== Polyadenylate-binding protein (LOC100813735) in Glycine max ==

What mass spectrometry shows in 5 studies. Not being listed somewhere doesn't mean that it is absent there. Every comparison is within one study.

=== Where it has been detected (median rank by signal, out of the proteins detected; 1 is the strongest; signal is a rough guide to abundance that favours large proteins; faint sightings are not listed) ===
- root	#330 of 5500 (1 study)
- radicle	#310 of 3100 (1 study)
- leaf	#720 of 7200 (1 study)
- seed	#780 of 3500 (1 study)
- alternative protein food	#1300 of 4300 (1 study)

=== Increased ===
- radicles of germinating soybean seeds; 50 mM CaCl2 vs water: 1.6-fold (n=3)